# PA4505 (ABC-type dipeptide transporter), Pseudomonas aeruginosa

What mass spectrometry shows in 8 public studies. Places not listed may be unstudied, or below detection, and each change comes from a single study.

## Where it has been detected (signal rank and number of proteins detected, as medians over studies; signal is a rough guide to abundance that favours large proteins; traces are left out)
• cultured cells [#960 of 3500 (6 studies, 740 to 1900)]
• cultured cells (Pseudomonas aeruginosa with Pseudomonas phage WCHPA-P1) [#960 of 3400 (1 study)]
• cultured cells (Pseudomonas aeruginosa with Pseudomonas phage phiKZ) [#2000 of 3300 (1 study)]

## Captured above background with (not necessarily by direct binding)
• heme probe IW28 vs DMSO — probe-labelled, biotin-enriched proteins from Pseudomonas aeruginosa PAO1 cells — 3.4× (n=4)